**Toxoplasma gondii Transmembrane protein (TGGT1_217530)**

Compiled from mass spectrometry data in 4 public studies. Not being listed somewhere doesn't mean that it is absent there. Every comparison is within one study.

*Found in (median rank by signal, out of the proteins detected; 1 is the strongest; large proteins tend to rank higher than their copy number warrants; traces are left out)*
• cultured cells: no. 770 of 2600 (1 study)
• tachyzoites: no. 1700 of 4800 (2 studies, 1200 to 2200)

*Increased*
• iron depletion (deferoxamine) vs control, in Toxoplasma gondii GT1 tachyzoites purified from infected human foreskin fibroblast cultures: 2.1-fold (n=3)
• 1% oxygen vs 21% oxygen, in parasites with wild-type TgPRO, in Toxoplasma gondii tachyzoites (RH dKU80 background) complemented with TgPRO, grown in human fibroblasts and isolated: 1.4-fold (n=3)